== Streptomyces coelicolor ABC-transporter metal-binding lipoprotein (SCO2505) ==

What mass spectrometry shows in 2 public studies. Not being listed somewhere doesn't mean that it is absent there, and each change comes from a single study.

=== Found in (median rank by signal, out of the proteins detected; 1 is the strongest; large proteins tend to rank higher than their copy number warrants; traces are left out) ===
  cultured cells	#1200 of 1700 (1 study)

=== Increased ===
  Streptomyces coelicolor colonies grown on SFM agar | strain 2H1A vs wild type | 1.7× (n=3)
  Streptomyces coelicolor colonies grown on SFM agar | strain 8H1B vs wild type | 2.5× (n=3)
  Streptomyces coelicolor colonies grown on SFM agar | strain 9H1B vs wild type | 4.5× (n=3)